## RILPL1 (Uncharacterized protein), Gallus gallus

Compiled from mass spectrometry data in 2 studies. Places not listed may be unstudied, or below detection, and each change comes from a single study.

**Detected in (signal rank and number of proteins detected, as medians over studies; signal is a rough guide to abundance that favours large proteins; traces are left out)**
midbrain; #3400 of 5800 (1 study)
chondrogenic micromass culture; #4100 of 5900 (1 study)

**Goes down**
day 6 vs day 1 of chondrogenic culture [chondrogenic micromass cultures from chicken embryonic limb bud chondroprogenitor cells]: quantified only in Day 1 (n=3)